# Ovis aries Calreticulin (JEQ12_016251) [A0A6P7E595]

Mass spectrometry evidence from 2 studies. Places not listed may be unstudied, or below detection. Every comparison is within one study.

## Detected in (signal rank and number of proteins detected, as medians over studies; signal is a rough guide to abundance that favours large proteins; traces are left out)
- lymphatic muscle cells; rank 27 of 770 (1 study)

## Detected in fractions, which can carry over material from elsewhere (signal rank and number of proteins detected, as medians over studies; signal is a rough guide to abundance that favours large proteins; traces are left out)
- amniotic epithelial cells, microvesicle-depleted culture medium; rank 130 of 2100 (1 study)
- amniotic epithelial cells, culture medium; rank 160 of 2400 (1 study)